Polar metabolites in wild-type Bacillus subtilis cells grown in LB (negative-mode HILIC)

Wild-type Bacillus subtilis (strain CU1065, a 168 derivative) was grown in LB broth at 37 °C to mid-exponential phase. The cells were pelleted, quenched in cold acetonitrile–methanol–water and bead-lysed. Small polar metabolites were then measured by hydrophilic-interaction chromatography with negative-ion mass spectrometry. These untreated cells are the reference for a study of manganese toxicity.

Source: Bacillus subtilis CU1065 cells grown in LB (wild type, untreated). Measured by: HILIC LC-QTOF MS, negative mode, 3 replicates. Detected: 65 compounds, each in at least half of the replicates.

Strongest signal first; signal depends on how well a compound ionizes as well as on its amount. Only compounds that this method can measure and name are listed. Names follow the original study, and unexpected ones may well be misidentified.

Glutamic acid
UMP
Citric acid
Succinic acid
ADP
AMP
Pyroglutamic acid
UDP
Alanyl-alanine
N-Acetyl-2,4-diaminobutanoic acid
Alanine
UDP-N-acetylmuramic acid
UDP-N-acetylglucosamine
Hexose phosphate
Lactic acid
AICAR
CMP
4-Methyl-2-oxovaleric acid
3-Methyl-2-oxovaleric acid
GDP
Hexose bisphosphate
Pantoic acid
2,3-Dihydroxy-2-methylpentanoic acid
2,3-Dihydroxy-3-methylvaleric acid
CDP
Glycine
GMP
Phosphoenolpyruvic acid
Hexose
3-Deoxy-D-arabino-heptulosonate 7-phosphate
Sedoheptulose 7-phosphate
Mannitol
Galactitol
6-Phosphoglucono-1,5-lactone
UDP-hexose
Aspartate 4-semialdehyde
Malic acid
2-Oxoglutaric acid
3-Methyl-2-oxobutyric acid
Glutamine
Methylmaleic acid
Pyruvic acid
Propionyl adenylate
Methylmalic acid
Succinic semialdehyde
2'-Deoxyadenosine
2-Deoxyribose
Asparagine
cis-Aconitic acid
Glyceric acid
Adenosine
Deoxyguanosine
Methylcitric acid
Homocitric acid
Isopropylmalic acid
2-Acetolactic acid
Xanthine
Galactonic acid
4-Hydroxyglutamic acid
Arabinose
Glutamylcysteine
Homocysteine
IMP
4-Acetamidobutanal
Phenylpyruvic acid

Glutamate, the main intracellular anion and nitrogen carrier in bacteria, is far ahead of every other compound. Peptidoglycan precursors rank high, among them UDP-N-acetylmuramate, UDP-N-acetylglucosamine and alanyl-alanine.